**ZNF343 (Zinc finger protein 343), Homo sapiens**

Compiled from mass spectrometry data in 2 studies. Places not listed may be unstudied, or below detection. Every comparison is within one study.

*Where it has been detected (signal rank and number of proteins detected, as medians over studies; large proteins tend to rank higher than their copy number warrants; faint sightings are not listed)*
- A549 cells (Homo sapiens with Influenza B virus) — #2500 of 5300 (1 study)

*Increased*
- human HEK293T cells | MG132 vs DMSO in complete medium | 3.2-fold (n=4)
- human HEK293T cells | MG132 vs DMSO in cysteine-free medium | 5.1-fold (n=4)